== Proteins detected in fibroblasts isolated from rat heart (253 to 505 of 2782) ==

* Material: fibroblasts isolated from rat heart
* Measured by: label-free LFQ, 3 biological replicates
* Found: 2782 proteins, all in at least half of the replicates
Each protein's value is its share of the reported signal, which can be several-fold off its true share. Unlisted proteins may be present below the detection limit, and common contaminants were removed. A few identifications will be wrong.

Rank	Symbol	Protein name	Amount (ppm)
253	Niban1	Protein Niban 1	730
254	Asns	Asparagine synthetase [glutamine-hydrolyzing]	730
255	Rap1b	Ras-related protein Rap-1b	720
256	Lamc1	Laminin subunit gamma-1	720
257	Mfge8	Lactadherin	720
258	Actr1a	Alpha-centractin	710
259	Ywhab	14-3-3 protein beta/alpha	710
260	Psma2	Proteasome subunit alpha type-2	710
261	Lap3	Cytosol aminopeptidase	710
262	Ctnna1	Catenin alpha-1	700
263	Rpl18	Large ribosomal subunit protein eL18	700
264	Nedd4	E3 ubiquitin-protein ligase NEDD4	700
265	Oat	Ornithine aminotransferase, mitochondrial	700
266	A1m	Alpha-1-macroglobulin	700
267	Gars1	Glycine--tRNA ligase	700
268	Lonp1	Lon protease homolog, mitochondrial	690
269	Iars1	Isoleucine--tRNA ligase, cytoplasmic	690
270	Ptma	Prothymosin alpha	690
271	Rpl12	Large ribosomal subunit protein uL11	690
272	Rpl13	Large ribosomal subunit protein eL13	680
273	Glud1	Glutamate dehydrogenase 1, mitochondrial	670
274	Marcks	Myristoylated alanine-rich C-kinase substrate	670
275	Basp1	Brain acid soluble protein 1	670
276	Stip1	Stress-induced-phosphoprotein 1	670
277	Serbp1	SERPINE1 mRNA-binding protein 1	670
278	Rps7	Small ribosomal subunit protein eS7	670
279	Psmd2	26S proteasome non-ATPase regulatory subunit 2	670
280	Prdx5	Peroxiredoxin-5, mitochondrial	660
281	Uso1	General vesicular transport factor p115	660
282	Uchl1	Ubiquitin carboxyl-terminal hydrolase isozyme L1	660
283	Psmd1	26S proteasome non-ATPase regulatory subunit 1	650
284	Etfa	Electron transfer flavoprotein subunit alpha, mitochondrial	650
285	Rars1	Arginine--tRNA ligase, cytoplasmic	650
286	Phb2	Prohibitin-2	650
287	Ywhah	14-3-3 protein eta	640
288	Mvp	Major vault protein	640
289	Macf1	Microtubule-actin crosslinking factor 1	640
290	Rps18	Small ribosomal subunit protein uS13	640
291	Pea15	Astrocytic phosphoprotein PEA-15	640
292	Asah1	Acid ceramidase	640
293	Fkbp1a	Peptidyl-prolyl cis-trans isomerase FKBP1A	630
294	Fscn1	Fascin	630
295	Rcn2	Reticulocalbin-2	630
296	Psmc6	26S proteasome regulatory subunit 10B	630
297	Rpl15	Large ribosomal subunit protein eL15	630
298	Aprt	Adenine phosphoribosyltransferase	620
299	Wars1	Tryptophan--tRNA ligase, cytoplasmic	620
300	Acat2	Acetyl-CoA acetyltransferase, cytosolic	620
301	Rpl10a	Large ribosomal subunit protein uL1	620
302	Xpnpep1	Xaa-Pro aminopeptidase 1	620
303	Rps12	Small ribosomal subunit protein eS12	620
304	Eif4g1	Eukaryotic translation initiation factor 4 gamma 1	620
305	Ctps1	CTP synthase	620
306	Gpc4	Glypican 4	610
307	Rpl23a	Large ribosomal subunit protein uL23	610
308	Igf2r	Cation-independent mannose-6-phosphate receptor	610
309	Ywhag	14-3-3 protein gamma	610
310	Lars1	Leucine--tRNA ligase, cytoplasmic	610
311	Rpl17	Large ribosomal subunit protein uL22	610
312	Aldh2	Aldehyde dehydrogenase, mitochondrial	600
313	Npepps	Aminopeptidase	590
314	Fabp3	Fatty acid-binding protein, heart	590
315	Npm1	Nucleophosmin	580
316	Eif3a	Eukaryotic translation initiation factor 3 subunit A	580
317	Anp32b	Acidic leucine-rich nuclear phosphoprotein 32 family member B	580
318	Ybx1	Y-box-binding protein 1	580
319	Eif4b	Eukaryotic translation initiation factor 4B	580
320	Rab7a	Ras-related protein Rab-7a	580
321	Got1	Aspartate aminotransferase, cytoplasmic	580
322	Psma7	Proteasome subunit alpha type-7	580
323	Ldhb	L-lactate dehydrogenase B chain	570
324	Rps25	Small ribosomal subunit protein eS25	570
325	Map1a	Microtubule-associated protein 1A	570
326	Dld	Dihydrolipoyl dehydrogenase, mitochondrial	570
327	Pcbp2	Poly(RC) binding protein 2	570
328	Abracl		570
329	P3h1	Prolyl 3-hydroxylase 1	560
330	Cndp2	Cytosolic non-specific dipeptidase	560
331	Serpine1	Plasminogen activator inhibitor 1	560
332	Ugdh	UDP-glucose 6-dehydrogenase	560
333	Vps35	Vacuolar protein sorting-associated protein 35	560
334	Cnpy2	Canopy FGF signaling regulator 2	560
335	Pgls	6-phosphogluconolactonase	560
336	Rtn4	Reticulon-4	560
337	C1qbp	Complement component 1 Q subcomponent-binding protein, mitochondrial	550
338	Ezr	Ezrin	550
339	Tpp2	Tripeptidyl-peptidase 2	550
340	Sec23a	Protein transport protein SEC23	550
341	Fkbp9	Peptidyl-prolyl cis-trans isomerase FKBP9	550
342	Psmd11	26S proteasome non-ATPase regulatory subunit 11	540
343	Ap2b1	AP-2 complex subunit beta	540
344	Anxa3	Annexin A3	540
345	Glg1	Golgi apparatus protein 1	540
346	Nap1l1	Nucleosome assembly protein 1-like 1	540
347	Capn2	Calpain-2 catalytic subunit	530
348	Plod3	Multifunctional procollagen lysine hydroxylase and glycosyltransferase LH3	530
349	Rps6	Small ribosomal subunit protein eS6	530
350	Picalm	Phosphatidylinositol-binding clathrin assembly protein	530
351	Ube2n	Ubiquitin-conjugating enzyme E2 N	530
352	Rpl9	Large ribosomal subunit protein uL6	530
353	Dnm1l	Dynamin-1-like protein	530
354	Rpl3	Large ribosomal subunit protein uL3	520
355	Rpl11	Large ribosomal subunit protein uL5	520
356	Ipo7	Importin 7	520
357	Cope	Coatomer subunit epsilon	520
358	Arf1/Arf3	ADP-ribosylation factor 1	520
359	Arl8b	ADP-ribosylation factor-like protein 8B	510
360	Gnb1	Guanine nucleotide-binding protein G(I)/G(S)/G(T) subunit beta-1	510
361	Arhgef17	Rho guanine nucleotide exchange factor 17	510
362	Hnrnpab	Heterogeneous nuclear ribonucleoprotein A/B	510
363	Paics	Bifunctional phosphoribosylaminoimidazole carboxylase/phosphoribosylaminoimidazole succinocarboxamide synthetase	510
364	Otub1	Ubiquitin thioesterase OTUB1	510
365	Ncam1	Neural cell adhesion molecule 1	510
366	Postn	Periostin	510
367	Psma1	Proteasome subunit alpha type-1	510
368	Idh1	Isocitrate dehydrogenase [NADP] cytoplasmic	500
369	S100a11	Protein S100-A11	500
370	Rab2a	small monomeric GTPase	500
371	Gspt1	G1 to S phase transition 1	500
372	Rpl8	Large ribosomal subunit protein uL2	500
373	Cdc42	Cell division control protein 42 homolog	500
374	Psmd7	Proteasome 26S subunit, non-ATPase 7	500
375	Copb2	Coatomer subunit beta'	500
376	Farsa	Phenylalanine--tRNA ligase alpha subunit	500
377	Ahcy	Adenosylhomocysteinase	490
378	Cyb5r3	NADH-cytochrome b5 reductase 3	490
379	Arcn1	Coatomer subunit delta	490
380	Anxa4	Annexin A4	490
381	Lman1	Lectin, mannose-binding, 1	490
382	Cavin1	Caveolae-associated protein 1	480
383	Dctn2	Dynactin subunit 2	480
384	Mars1	Methionine--tRNA ligase, cytoplasmic	480
385	Ktn1	Kinectin 1	480
386	Tubb2b	Tubulin beta-2B chain	480
387	Psmb2	Proteasome subunit beta type-2	470
388	Aldh1l2	10-formyltetrahydrofolate dehydrogenase	470
389	Gsn	Gelsolin	470
390	Clic1	Chloride intracellular channel protein 1	470
391	Rps15	Small ribosomal subunit protein uS19	470
392	Gnai2	Guanine nucleotide-binding protein G(i) subunit alpha-2	470
393	Rps14	Small ribosomal subunit protein uS11	470
394	Pygb	Glycogen phosphorylase, brain form	470
395	Uqcrc2	Cytochrome b-c1 complex subunit 2, mitochondrial	460
396	P4ha2	Prolyl 4-hydroxylase subunit alpha 2	460
397	Pgm1	Phosphoglucomutase-1	460
398	Lamb1	Laminin subunit beta-1	460
399	Ranbp1	RAN binding protein 1	460
400	Rps28	Small ribosomal subunit protein eS28	460
401	Hnrnpa2b1	Heterogeneous nuclear ribonucleoproteins A2/B1	460
402	Tufm	Elongation factor Tu, mitochondrial	460
403	Actr3	Actin-related protein 3	460
404	Acadl	Long-chain specific acyl-CoA dehydrogenase, mitochondrial	450
405	Rps19	Small ribosomal subunit protein eS19	450
406	Capns1	Calpain small subunit 1	450
407	Ogdh	2-oxoglutarate dehydrogenase complex component E1	450
408	Ssr1	Translocon-associated protein subunit alpha	450
409	Hsph1	Heat shock protein 105 kDa	450
410	Arhgap1	Rho GTPase activating protein 1	450
411	Caprin1	Caprin-1	440
412	Rps16	Small ribosomal subunit protein uS9	440
413	Dlat	Dihydrolipoyllysine-residue acetyltransferase component of pyruvate dehydrogenase complex, mitochondrial	440
414	Hadhb	Trifunctional enzyme subunit beta, mitochondrial	440
415	Cnn2	Calponin	440
416	Atp6v1a	V-type proton ATPase catalytic subunit A	440
417	Psmc5	26S proteasome regulatory subunit 8	440
418	Rpl27a	Large ribosomal subunit protein uL15	430
419	Rps11	Small ribosomal subunit protein uS17	430
420	Gstm2	Glutathione S-transferase Mu 2	430
421	Ccdc80	Coiled-coil domain-containing protein 80	430
422	Plxnb2	Plexin B2	430
423	Ehd1	EH domain-containing protein 1	430
424	Atp5po	ATP synthase peripheral stalk subunit OSCP, mitochondrial	430
425	Pygm	Glycogen phosphorylase, muscle form	430
426	Ehd4	EH-domain containing 4	430
427	Glo1	Lactoylglutathione lyase	430
428	Gaa	Lysosomal alpha-glucosidase	430
429	Dpp3	Dipeptidyl peptidase 3	430
430	Nsfl1c	NSFL1 cofactor p47	430
431	Uqcrc1	Cytochrome b-c1 complex subunit 1, mitochondrial	430
432	Erp29	Endoplasmic reticulum resident protein 29	430
433	Rpl14	Large ribosomal subunit protein eL14	430
434	Cox4i1	Cytochrome c oxidase subunit 4 isoform 1, mitochondrial	430
435	Capza2	F-actin-capping protein subunit alpha-2	420
436	Usp9x	Ubiquitin carboxyl-terminal hydrolase	420
437	Ipo4	Importin 4	420
438	Ap2a2	AP-2 complex subunit alpha-2	420
439	Dctn1	Dynactin subunit 1	420
440	Pdgfrb	Platelet-derived growth factor receptor beta	420
441	Nnt	NAD(P) transhydrogenase, mitochondrial	420
442	Arhgef2	Rho guanine nucleotide exchange factor 2	410
443	Farsb	Phenylalanine--tRNA ligase beta subunit	410
444	Rps20	Small ribosomal subunit protein uS10	410
445	Gnb2	Guanine nucleotide-binding protein G(I)/G(S)/G(T) subunit beta-2	410
446	Cars1	Cysteine--tRNA ligase, cytoplasmic	410
447	Itgav	Integrin subunit alpha V	410
448	Psmc4	26S proteasome regulatory subunit 6B	410
449	Akap12	A-kinase anchor protein 12	410
450	Sar1a	small monomeric GTPase	410
451	Psap	Prosaposin	410
452	Rab11b/Rab11a	Ras-related protein Rab-11B	410
453	Ppa1	inorganic diphosphatase	410
454	Srm	Spermidine synthase	400
455	Pafah1b2	Platelet-activating factor acetylhydrolase IB subunit alpha2	400
456	Cad	Multifunctional protein CAD	400
457	Prkar1a	cAMP-dependent protein kinase type I-alpha regulatory subunit	400
458	Ctnnd1	Catenin delta 1	400
459	Pdha1	Pyruvate dehydrogenase E1 component subunit alpha, somatic form, mitochondrial	400
460	Plin3	Perilipin	390
461	Cox5a	Cytochrome c oxidase subunit 5A, mitochondrial	390
462	Ddx5	Probable ATP-dependent RNA helicase DDX5	390
463	Psmc2	26S proteasome regulatory subunit 7	390
464	Vapa	Vesicle-associated membrane protein-associated protein A	390
465	Txnl1	Thioredoxin-like protein 1	390
466	Tns1	Tensin 1	390
467	Me1	NADP-dependent malic enzyme	390
468	Prep	Prolyl endopeptidase	390
469	Scfd1	Sec1 family domain-containing protein 1	380
470	Rad23b	UV excision repair protein RAD23 homolog B	380
471	Rab10	Ras-related protein Rab-10	380
472	Plec	Plectin	380
473	Rpl10	Large ribosomal subunit protein uL16	380
474	Park7	Parkinson disease protein 7 homolog	380
475	Dnpep	Aspartyl aminopeptidase	380
476	Psmc3	26S proteasome regulatory subunit 6A	380
477	Atp5f1d	ATP synthase F(1) complex subunit delta, mitochondrial	380
478	Klc1	Kinesin light chain 1	370
479	Coro1c	Coronin	370
480	Hint1	Adenosine 5'-monophosphoramidase HINT1	370
481	S100a10	Protein S100-A10	370
482	Hmgcs1	Hydroxymethylglutaryl-CoA synthase, cytoplasmic	370
483	Lrrfip1	Leucine-rich repeat flightless-interacting protein 1	370
484	Arpc2	Actin-related protein 2/3 complex subunit 2	370
485	Hspg2	Heparan sulfate proteoglycan 2	370
486	Arpc1b	Actin-related protein 2/3 complex subunit 1B	370
487	Prdx3	Thioredoxin-dependent peroxide reductase, mitochondrial	370
488	Fkbp3	Peptidyl-prolyl cis-trans isomerase	360
489	Ppp1ca	Serine/threonine-protein phosphatase PP1-alpha catalytic subunit	360
490	Fkbp2	Peptidyl-prolyl cis-trans isomerase	360
491	Pfkp	ATP-dependent 6-phosphofructokinase, platelet type	360
492	Fbln2	Fibulin-2	360
493	Ola1	Obg-like ATPase 1	360
494	Fat1	FAT atypical cadherin 1	360
495	Etfb	Electron transfer flavoprotein subunit beta	360
496	Mapre1	Microtubule-associated protein RP/EB family member 1	360
497	Rpl24	Large ribosomal subunit protein eL24	350
498	Letm1	Mitochondrial proton/calcium exchanger protein	350
499	Cast	Calpastatin	350
500	Eif3e	Eukaryotic translation initiation factor 3 subunit E	350
501	Eif2s3	Eukaryotic translation initiation factor 2 subunit 3, X-linked	350
502	Cspg4	Chondroitin sulfate proteoglycan 4	350
503	Htra1	Serine protease HTRA1	350
504	Immt	MICOS complex subunit Mic60	350
505	Ddb1	DNA damage-binding protein 1	350